Arabidopsis thaliana Serine/threonine-protein kinase SRK2D (SRK2D)

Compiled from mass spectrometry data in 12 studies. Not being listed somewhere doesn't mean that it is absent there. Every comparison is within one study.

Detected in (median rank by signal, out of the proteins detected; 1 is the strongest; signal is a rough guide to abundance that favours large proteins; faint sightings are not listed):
shoot [#1800 of 6000 (3 studies, 1300 to 3100)]
root [#2600 of 7100 (4 studies, 1500 to 3600)]
seedling [#2400 of 5400 (7 studies, 1800 to 3500)]

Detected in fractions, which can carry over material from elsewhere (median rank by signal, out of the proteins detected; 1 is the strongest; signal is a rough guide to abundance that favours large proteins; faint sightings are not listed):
cell suspension culture, soluble fraction [#1300 of 6000 (1 study)]

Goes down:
Arabidopsis thaliana plants; nitrogen starvation vs control with nitrogen, in atg5 knockout: 1.6x (n=4)